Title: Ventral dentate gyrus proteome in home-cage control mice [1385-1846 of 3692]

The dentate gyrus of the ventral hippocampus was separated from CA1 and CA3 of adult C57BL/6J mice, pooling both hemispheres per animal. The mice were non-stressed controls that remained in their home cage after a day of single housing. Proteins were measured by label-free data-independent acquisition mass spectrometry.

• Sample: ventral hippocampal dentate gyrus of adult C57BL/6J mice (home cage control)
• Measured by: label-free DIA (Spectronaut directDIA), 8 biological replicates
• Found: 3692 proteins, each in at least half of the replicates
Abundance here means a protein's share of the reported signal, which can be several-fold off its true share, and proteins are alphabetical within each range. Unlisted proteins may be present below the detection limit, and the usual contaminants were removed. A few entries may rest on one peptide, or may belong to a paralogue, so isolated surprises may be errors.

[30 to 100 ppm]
gene	protein
Aacs	Acetoacetyl-CoA synthetase
Abhd12	Lysophosphatidylserine lipase ABHD12
Abhd6	Monoacylglycerol lipase ABHD6
Acaa1a	3-ketoacyl-CoA thiolase A, peroxisomal
Acadvl	Very long-chain specific acyl-CoA dehydrogenase, mitochondrial
Acap2	Arf-GAP with coiled-coil, ANK repeat and PH domain-containing protein 2
Acot11	Acyl-coenzyme A thioesterase 11
Acot9	Acyl-coenzyme A thioesterase 9, mitochondrial
Acsf2	Medium-chain acyl-CoA ligase ACSF2, mitochondrial
Actr10	Actin-related protein 10
Adam11	Disintegrin and metalloproteinase domain-containing protein 11
Adam23	Disintegrin and metalloproteinase domain-containing protein 23
Adcy9	Adenylate cyclase type 9
Adk	Adenosine kinase
Adprh	ADP-ribosylhydrolase ARH1
Aimp1	Aminoacyl tRNA synthase complex-interacting multifunctional protein 1
Ajm1	Apical junction component 1 homolog
Akr1e2	1,5-anhydro-D-fructose reductase
Alad	Delta-aminolevulinic acid dehydratase
Alyref	THO complex subunit 4
Anln	Anillin
Anxa11	Annexin A11
Anxa3	Annexin A3
Ap1g1	AP-1 complex subunit gamma-1
Ap1s1	AP-1 complex subunit sigma-1A
Ap3s1	AP-3 complex subunit sigma-1
Aplp1	Amyloid beta precursor like protein 1
App	Amyloid-beta precursor protein
Aprt	Adenine phosphoribosyltransferase
Araf	Serine/threonine-protein kinase A-Raf
Arcn1	Coatomer subunit delta
Arf4	ADP-ribosylation factor 4
Arf6	ADP-ribosylation factor 6
Arfip2	Arfaptin-2
Arhgap39	Rho GTPase-activating protein 39
Arhgap44	Rho GTPase-activating protein 44
Arhgef7	Rho guanine nucleotide exchange factor 7
Armc10	Armadillo repeat-containing protein 10
Arrb1	Beta-arrestin-1
Atg3	Ubiquitin-like-conjugating enzyme ATG3
Atp1b3	Sodium/potassium-transporting ATPase subunit beta-3
Atp6v1g2	V-type proton ATPase subunit G 2
Atp9a	Probable phospholipid-transporting ATPase IIA
Bag6	Large proline-rich protein BAG6
Bcl2l13	Bcl-2-like protein 13
Bles03	UPF0696 protein C11orf68 homolog
Blvra	Biliverdin reductase A
Braf	Serine/threonine-protein kinase B-raf
Bri3bp	BRI3-binding protein
Brox	BRO1 domain-containing protein BROX
Brsk2	Serine/threonine-protein kinase BRSK2
Bub3	Mitotic checkpoint protein BUB3
C1qa	Complement C1q subcomponent subunit A
C2cd2l	Phospholipid transfer protein C2CD2L
Cacna1e	Voltage-dependent R-type calcium channel subunit alpha-1E
Cacnb4	Voltage-dependent L-type calcium channel subunit beta-4
Cacng3	Voltage-dependent calcium channel gamma-3 subunit
Camk4	Calcium/calmodulin-dependent protein kinase type IV
Capn5	Calpain-5
Carmil2	Capping protein, Arp2/3 and myosin-I linker protein 2
Cbr4	3-oxoacyl-[acyl-carrier-protein] reductase
Ccar2	Cell cycle and apoptosis regulator protein 2
Ccdc177	Coiled-coil domain-containing protein 177
Ccdc6	Coiled-coil domain-containing protein 6
Ccsap	Centriole, cilia and spindle-associated protein
Cdc42bpb	Serine/threonine-protein kinase MRCK beta
Cdh13	Cadherin-13
Cdh2	Cadherin-2
Cds2	Phosphatidate cytidylyltransferase 2
Celf2	CUGBP Elav-like family member 2
Celf4	CUGBP Elav-like family member 4
Chchd6	MICOS complex subunit Mic25
Chl1	Neural cell adhesion molecule L1-like protein
Chordc1	Cysteine and histidine-rich domain-containing protein 1
Chrm1	Muscarinic acetylcholine receptor M1
Ckap5	Cytoskeleton-associated protein 5
Clpp	ATP-dependent Clp protease proteolytic subunit, mitochondrial
Clybl	Citramalyl-CoA lyase, mitochondrial
Cmas	N-acylneuraminate cytidylyltransferase
Cmbl	Carboxymethylenebutenolidase homolog
Cmpk2	UMP-CMP kinase 2, mitochondrial
Cnpy2	Protein canopy homolog 2
Cntnap2	Contactin-associated protein-like 2
Coa3	Cytochrome c oxidase assembly factor 3 homolog, mitochondrial
Comtd1	Catechol O-methyltransferase domain-containing protein 1
Cops5	COP9 signalosome complex subunit 5
Coro7	Coronin-7
Cox6a1	Cytochrome c oxidase subunit 6A1, mitochondrial
Cpne2	Copine-2
Cpt1c	Palmitoyl thioesterase CPT1C
Crat	Carnitine O-acetyltransferase
Crip2	Cysteine-rich protein 2
Crkl	Crk-like protein
Crtc1	CREB-regulated transcription coactivator 1
Cryl1	Lambda-crystallin homolog
Cryz	Quinone oxidoreductase
Csnk2a2	Casein kinase II subunit alpha'
Ctsb	Cathepsin B
Cuta	Protein CutA
Cygb	Cytoglobin
Cyp46a1	Cholesterol 24-hydroxylase
Cyria	CYFIP-related Rac1 interactor A
Cyrib	CYFIP-related Rac1 interactor B
Dazap1	DAZ-associated protein 1
Dbi	Acyl-CoA-binding protein
Dbt	Lipoamide acyltransferase component of branched-chain alpha-keto acid dehydrogenase complex, mitochondrial
Dctn3	Dynactin subunit 3
Dctn5	Dynactin subunit 5
Ddx17	Probable ATP-dependent RNA helicase DDX17
Dek	Protein DEK
Dgkz	Diacylglycerol kinase zeta
Dhx15	ATP-dependent RNA helicase DHX15
Diras1	GTP-binding protein Di-Ras1
Dlg1	Disks large homolog 1
Dlgap4	Disks large-associated protein 4
Dmxl1	DmX-like protein 1
Dnajb11	DnaJ homolog subfamily B member 11
Dnajc11	DnaJ homolog subfamily C member 11
Drg2	Developmentally-regulated GTP-binding protein 2
Dync1li2	Cytoplasmic dynein 1 light intermediate chain 2
Echdc1	Ethylmalonyl-CoA decarboxylase
Eci1	Enoyl-CoA delta isomerase 1, mitochondrial
Eif2a	Eukaryotic translation initiation factor 2A
Eif3e	Eukaryotic translation initiation factor 3 subunit E
Eif3f	Eukaryotic translation initiation factor 3 subunit F
Eif3i	Eukaryotic translation initiation factor 3 subunit I
Eif4a3	Eukaryotic initiation factor 4A-III
Eif4g2	Eukaryotic translation initiation factor 4 gamma 2
Eif5a	Eukaryotic translation initiation factor 5A-1
Eipr1	EARP and GARP complex-interacting protein 1
Elavl3	ELAV-like protein 3
Eloc	Elongin-C
Eml2	Echinoderm microtubule-associated protein-like 2
Ephx1	Epoxide hydrolase 1
Epm2aip1	EPM2A-interacting protein 1
Erc1	ELKS/Rab6-interacting/CAST family member 1
Ergic1	Endoplasmic reticulum-Golgi intermediate compartment protein 1
Erlin2	Erlin-2
Etf1	Eukaryotic peptide chain release factor subunit 1
Exoc1	Exocyst complex component 1
Exoc4	Exocyst complex component 4
Exoc7	Exocyst complex component 7
Exog	Nuclease EXOG, mitochondrial
Ezr	Ezrin
Fah	Fumarylacetoacetase
Fahd1	Oxaloacetate tautomerase FAHD1, mitochondrial
Fam136a	Protein FAM136A
Fam171a2	Protein FAM171A2
Fam98b	Protein FAM98B
Farp1	FERM, ARHGEF and pleckstrin domain-containing protein 1
Farsa	Phenylalanine--tRNA ligase alpha subunit
Fau	Ubiquitin-like FUBI-ribosomal protein eS30 fusion protein
Fbxo41	F-box only protein 41
Fermt2	Fermitin family homolog 2
Fhl1	Four and a half LIM domains protein 1
Fkbp8	Peptidyl-prolyl cis-trans isomerase FKBP8
Flad1	FAD synthase
Fn3krp	Ketosamine-3-kinase
Fsd1	Fibronectin type III and SPRY domain-containing protein 1
Fubp1	Far upstream element-binding protein 1
Fyn	Tyrosine-protein kinase Fyn
G3bp1	Ras GTPase-activating protein-binding protein 1
G3bp2	Ras GTPase-activating protein-binding protein 2
Gabarapl2	Gamma-aminobutyric acid receptor-associated protein-like 2
Gabbr1	Gamma-aminobutyric acid type B receptor subunit 1
Gabra1	Gamma-aminobutyric acid receptor subunit alpha-1
Gabrg2	Gamma-aminobutyric acid receptor subunit gamma-2
Gapvd1	GTPase-activating protein and VPS9 domain-containing protein 1
Gcn1	Stalled ribosome sensor GCN1
Ggct	Gamma-glutamylcyclotransferase
Gmppb	Mannose-1-phosphate guanylyltransferase catalytic subunit beta
Gmpr	GMP reductase 1
Gnai3	Guanine nucleotide-binding protein G(i) subunit alpha-3
Gng12	Guanine nucleotide-binding protein G(I)/G(S)/G(O) subunit gamma-12
Gnl1	Guanine nucleotide-binding protein-like 1
Golga3	Golgin subfamily A member 3
Gorasp2	Golgi reassembly-stacking protein 2
Gprc5b	G-protein coupled receptor family C group 5 member B
Gpx1	Glutathione peroxidase 1
Gria3	Glutamate receptor 3
Grin2a	Glutamate receptor ionotropic, NMDA 2A
Grm1	Metabotropic glutamate receptor 1
Grpel1	GrpE protein homolog 1, mitochondrial
Gsk3a	Glycogen synthase kinase-3 alpha
Gsn	Gelsolin
Gspt1	Eukaryotic peptide chain release factor GTP-binding subunit ERF3A
Gss	Glutathione synthetase
Gucy1b1	Guanylate cyclase soluble subunit beta-1
Gyg1	Glycogenin-1
Hagh	Hydroxyacylglutathione hydrolase, mitochondrial
Hap1	Huntingtin-associated protein 1
Hebp1	Heme-binding protein 1
Hibch	3-hydroxyisobutyryl-CoA hydrolase, mitochondrial
Hmgcl	Hydroxymethylglutaryl-CoA lyase, mitochondrial
Hmox2	Heme oxygenase 2
Hnmt	Histamine N-methyltransferase
Hnrnph2	Heterogeneous nuclear ribonucleoprotein H2
Homer3	Homer protein homolog 3
Hsd17b12	Very-long-chain 3-oxoacyl-CoA reductase
Hsdl1	Inactive hydroxysteroid dehydrogenase-like protein 1
Htra2	Serine protease HTRA2, mitochondrial
Htt	Huntingtin
Huwe1	E3 ubiquitin-protein ligase HUWE1
Hycc2	Hyccin 2
Iars1	Isoleucine--tRNA ligase, cytoplasmic
Impact	Protein IMPACT
Impdh2	Inosine-5'-monophosphate dehydrogenase 2
Irgq	Immunity-related GTPase family Q protein
Ist1	IST1 homolog
Itpr1	Inositol 1,4,5-trisphosphate-gated calcium channel ITPR1
Kalrn	Kalirin
Kcnd2	A-type voltage-gated potassium channel KCND2
Kctd16	BTB/POZ domain-containing protein KCTD16
Khdrbs1	KH domain-containing, RNA-binding, signal transduction-associated protein 1
Kiaa1549	UPF0606 protein KIAA1549
Kif5b	Kinesin-1 heavy chain
Klc1	Kinesin light chain 1
Klc2	Kinesin light chain 2
Kpna3	Importin subunit alpha-4
Lactb	Serine beta-lactamase-like protein LACTB, mitochondrial
Lamp1	Lysosome-associated membrane glycoprotein 1
Lars1	Leucine--tRNA ligase, cytoplasmic
Lasp1	LIM and SH3 domain protein 1
Lmnb2	Lamin-B2
Lrrc4b	Leucine-rich repeat-containing protein 4B
Lynx1	Ly-6/neurotoxin-like protein 1
Lypla1	Acyl-protein thioesterase 1
Macf1	Microtubule-actin cross-linking factor 1, isoforms 1/2/3/4
Macrod1	ADP-ribose glycohydrolase MACROD1
Map7d1	MAP7 domain-containing protein 1
Mapre1	Microtubule-associated protein RP/EB family member 1
Mark2	Serine/threonine-protein kinase MARK2
Mars1	Methionine--tRNA ligase, cytoplasmic
Mccc1	Methylcrotonoyl-CoA carboxylase subunit alpha, mitochondrial
Mdp1	Magnesium-dependent phosphatase 1
Mecp2	Methyl-CpG-binding protein 2
Mecr	Enoyl-[acyl-carrier-protein] reductase, mitochondrial
Micu3	Calcium uptake protein 3, mitochondrial
Mlec	Malectin
Mlf2	Myeloid leukemia factor 2
Mmut	Methylmalonyl-CoA mutase, mitochondrial
Mpc1	Mitochondrial pyruvate carrier 1
Mpp1	55 kDa erythrocyte membrane protein
Mpp3	MAGUK p55 subfamily member 3
Mpst	3-mercaptopyruvate sulfurtransferase
Mras	Ras-related protein M-Ras
Mrpl12	Large ribosomal subunit protein bL12m
Msn	Moesin
Mtco1	Cytochrome c oxidase subunit 1
Mtdh	Protein LYRIC
Mtmr1	Phosphatidylinositol-3-phosphate phosphatase MTMR1
Mtnd4	NADH-ubiquinone oxidoreductase chain 4
Myl6	Myosin light polypeptide 6
Myo18a	Unconventional myosin-XVIIIa
Nadk2	NAD kinase 2, mitochondrial
Nae1	NEDD8-activating enzyme E1 regulatory subunit
Nagk	N-acetyl-D-glucosamine kinase
Nampt	Nicotinamide phosphoribosyltransferase
Nap1l4	Nucleosome assembly protein 1-like 4
Ncs1	Neuronal calcium sensor 1
Ndrg1	Protein NDRG1
Ndufa3	NADH dehydrogenase [ubiquinone] 1 alpha subcomplex subunit 3
Nebl	LIM zinc-binding domain-containing Nebulette
Nectin1	Nectin-1
Nedd4l	E3 ubiquitin-protein ligase NEDD4-like
Nefh	Neurofilament heavy polypeptide
Nipsnap3b	Protein NipSnap homolog 3B
Nit2	Omega-amidase NIT2
Nln	Neurolysin, mitochondrial
Nomo1	BOS complex subunit NOMO1
Nova1	RNA-binding protein Nova-1
Nrn1	Neuritin
Nsfl1c	NSFL1 cofactor p47
Nudt2	Bis(5'-nucleosyl)-tetraphosphatase [asymmetrical]
Nwd2	NACHT and WD repeat domain-containing protein 2
Ociad1	OCIA domain-containing protein 1
Ociad2	OCIA domain-containing protein 2
Ocrl	Inositol polyphosphate 5-phosphatase OCRL
Oga	Protein O-GlcNAcase
Opa3	Optic atrophy 3 protein homolog
Osbp	Oxysterol-binding protein 1
Otud6b	Deubiquitinase OTUD6B
Oxsr1	Serine/threonine-protein kinase OSR1
Pafah1b3	Platelet-activating factor acetylhydrolase IB subunit alpha1
Pak2	Serine/threonine-protein kinase PAK 2
Pcdhga4	Protocadherin gamma-A4
Pcyt2	Ethanolamine-phosphate cytidylyltransferase
Pdap1	28 kDa heat- and acid-stable phosphoprotein
Pdcd10	Programmed cell death protein 10
Pdia4	Protein disulfide-isomerase A4
Pdk1	[Pyruvate dehydrogenase (acetyl-transferring)] kinase isozyme 1, mitochondrial
Pfdn1	Prefoldin subunit 1
Pgam2	Phosphoglycerate mutase 2
Pgbd5	PiggyBac transposable element-derived protein 5
Pip4k2a	Phosphatidylinositol 5-phosphate 4-kinase type-2 alpha
Pip4k2c	Phosphatidylinositol 5-phosphate 4-kinase type-2 gamma
Pitpna	Phosphatidylinositol transfer protein alpha isoform
Pitpnb	Phosphatidylinositol transfer protein beta isoform
Plcxd3	PI-PLC X domain-containing protein 3
Plppr2	Phospholipid phosphatase-related protein type 2
Pls3	Plastin-3
Plxna1	Plexin-A1
Pmm1	Phosphomannomutase 1
Pmpca	Mitochondrial-processing peptidase subunit alpha
Pmpcb	Mitochondrial-processing peptidase subunit beta
Pnp	Purine nucleoside phosphorylase
Pnpo	Pyridoxine-5'-phosphate oxidase
Ppm1a	Protein phosphatase 1A
Ppm1g	Protein phosphatase 1G
Ppp6r2	Serine/threonine-protein phosphatase 6 regulatory subunit 2
Ppt1	Palmitoyl-protein thioesterase 1
Preb	Guanine nucleotide-exchange factor SEC12
Prkaca	cAMP-dependent protein kinase catalytic subunit alpha
Prkacb	cAMP-dependent protein kinase catalytic subunit beta
Prkar1a	cAMP-dependent protein kinase type I-alpha regulatory subunit
Prkar1b	cAMP-dependent protein kinase type I-beta regulatory subunit
Prkca	Protein kinase C alpha type
Prpf19	Pre-mRNA-processing factor 19
Prpf8	Pre-mRNA-processing-splicing factor 8
Prrt2	Proline-rich transmembrane protein 2
Prrt3	Proline-rich transmembrane protein 3
Prune1	Exopolyphosphatase PRUNE1
Psd	PH and SEC7 domain-containing protein 1
Psmd12	26S proteasome non-ATPase regulatory subunit 12
Psmd6	26S proteasome non-ATPase regulatory subunit 6
Psmd7	26S proteasome non-ATPase regulatory subunit 7
Psme1	Proteasome activator complex subunit 1
Ptgds	Prostaglandin-H2 D-isomerase
Ptpn9	Tyrosine-protein phosphatase non-receptor type 9
Pts	6-pyruvoyl tetrahydrobiopterin synthase
Puf60	Poly(U)-binding-splicing factor PUF60
Pycr3	Pyrroline-5-carboxylate reductase 3
Pygm	Glycogen phosphorylase, muscle form
Rab12	Ras-related protein Rab-12
Rab23	Ras-related protein Rab-23
Rab39b	Ras-related protein Rab-39B
Rab4b	Ras-related protein Rab-4B
Rabif	Guanine nucleotide exchange factor MSS4
Raly	RNA-binding protein Raly
Rangap1	Ran GTPase-activating protein 1
Rap1b	Ras-related protein Rap-1b
Rap1gap2	Rap1 GTPase-activating protein 2
Rapgef4	Rap guanine nucleotide exchange factor 4
Rbm8a	RNA-binding protein 8A
Rcan1	Calcipressin-1
Rdx	Radixin
Relch	RAB11-binding protein RELCH
Rida	2-iminobutanoate/2-iminopropanoate deaminase
Rin1	Ras and Rab interactor 1
Rnf7	RING-box protein 2
Rpl10	Large ribosomal subunit protein uL16
Rpl21	Large ribosomal subunit protein eL21
Rpl28	Large ribosomal subunit protein eL28
Rpl37a	Large ribosomal subunit protein eL43
Rpl9	Large ribosomal subunit protein uL6
Rpn2	Dolichyl-diphosphooligosaccharide--protein glycosyltransferase subunit 2
Rps15	Small ribosomal subunit protein uS19
Rps21	Small ribosomal subunit protein eS21
Rps23	Small ribosomal subunit protein uS12
Rps27	Small ribosomal subunit protein eS27
Rps29	Small ribosomal subunit protein uS14
Rps7	Small ribosomal subunit protein eS7
Rsu1	Ras suppressor protein 1
RTRAF	RNA transcription, translation and transport factor protein
Ruvbl1	RuvB-like 1
S100a13	Protein S100-A13
S100b	Protein S100-B
Sae1	SUMO-activating enzyme subunit 1
Sar1b	Small COPII coat GTPase SAR1B
Scamp3	Secretory carrier-associated membrane protein 3
Scn2b	Sodium channel regulatory subunit beta-2
Scn9a	Sodium channel protein type 9 subunit alpha
Sdr39u1	Epimerase family protein SDR39U1
Sec31a	Protein transport protein Sec31A
Setd7	Histone-lysine N-methyltransferase SETD7
Sez6l	Seizure 6-like protein
Sez6l2	Seizure 6-like protein 2
Sf1	Splicing factor 1
Sf3b3	Splicing factor 3B subunit 3
Sh3bgrl	Adapter Sh3bgrl
Sh3gl1	Endophilin-A2
Sh3glb1	Endophilin-B1
Slc25a18	Mitochondrial glutamate carrier 2
Slc25a25	Mitochondrial adenyl nucleotide antiporter SLC25A25
Slc25a46	Mitochondrial outer membrane protein SLC25A46
Slc27a4	Long-chain fatty acid transport protein 4
Slc38a3	Sodium-coupled neutral amino acid transporter 3
Slc4a10	Sodium-driven chloride bicarbonate exchanger
Slc7a14	Solute carrier family 7 member 14
Smap1	Stromal membrane-associated protein 1
Smpd3	Sphingomyelin phosphodiesterase 3
Snrpe	Small nuclear ribonucleoprotein E
Snx1	Sorting nexin-1
Snx4	Sorting nexin-4
Sorbs1	Sorbin and SH3 domain-containing protein 1
Srgap3	SLIT-ROBO Rho GTPase-activating protein 3
Ssb	Lupus La protein homolog
Ssr1	Translocon-associated protein subunit alpha
Stam	Signal transducing adapter molecule 1
Stk39	STE20/SPS1-related proline-alanine-rich protein kinase
Strap	Serine-threonine kinase receptor-associated protein
Strip1	Striatin-interacting protein 1
Strn3	Striatin-3
Strn4	Striatin-4
Stub1	E3 ubiquitin-protein ligase CHIP
Stx6	Syntaxin-6
Sult4a1	Sulfotransferase 4A1
Surf4	Surfeit locus protein 4
Svip	Small VCP/p97-interacting protein
Syne2	Nesprin-2
Syt3	Synaptotagmin-3
Syt7	Synaptotagmin-7
Tagln2	Transgelin-2
Tbc1d10b	TBC1 domain family member 10B
Tbc1d8b	TBC1 domain family member 8B
Tceal3	Transcription elongation factor A protein-like 3
Tcp11l1	T-complex protein 11-like protein 1
Tecpr1	Tectonin beta-propeller repeat-containing protein 1
Tf	Serotransferrin
Tfam	Transcription factor A, mitochondrial
Timm44	Mitochondrial import inner membrane translocase subunit TIM44
Timm9	Mitochondrial import inner membrane translocase subunit Tim9
Tiprl	TIP41-like protein
Tmed9	Transmembrane emp24 domain-containing protein 9
Tmem160	Transmembrane protein 160
Tmem9b	Transmembrane protein 9B
Tmsb4x	Thymosin beta-4
Tmx1	Thioredoxin-related transmembrane protein 1
Tmx2	Thioredoxin-related transmembrane protein 2
Tnks1bp1	182 kDa tankyrase-1-binding protein
Tom1	Target of Myb1 membrane trafficking protein
Tpm2	Tropomyosin beta chain
Tpp1	Tripeptidyl-peptidase 1
Tra2b	Transformer-2 protein homolog beta
Trappc6b	Trafficking protein particle complex subunit 6B
Trim46	Tripartite motif-containing protein 46
Trim9	E3 ubiquitin-protein ligase TRIM9
Trmt112	Multifunctional methyltransferase subunit TRM112-like protein
Tsc22d1	TSC22 domain family protein 1
Tsn	Translin
Tsr2	Pre-rRNA-processing protein TSR2 homolog
Tuba8	Tubulin alpha-8 chain
Tubal3	Tubulin alpha chain-like 3
U2af2	Splicing factor U2AF 65 kDa subunit
Uba2	SUMO-activating enzyme subunit 2
Uba3	NEDD8-activating enzyme E1 catalytic subunit
Ube2o	(E3-independent) E2 ubiquitin-conjugating enzyme UBE2O
Ube2v2	Ubiquitin-conjugating enzyme E2 variant 2
Ubqln2	Ubiquilin-2
Ufc1	Ubiquitin-fold modifier-conjugating enzyme 1
Ufd1	Ubiquitin recognition factor in ER-associated degradation protein 1
Upf1	Regulator of nonsense transcripts 1
Vbp1	Prefoldin subunit 3
Vcpip1	Deubiquitinating protein VCPIP1
Vps25	Vacuolar protein-sorting-associated protein 25
Vps53	Vacuolar protein sorting-associated protein 53 homolog
Vwa5a	von Willebrand factor A domain-containing protein 5A
Wdr48	WD repeat-containing protein 48
Wdr54	WD repeat-containing protein 54
Wdr77	Methylosome protein WDR77
Xpo7	Exportin-7
Zc2hc1a	Zinc finger C2HC domain-containing protein 1A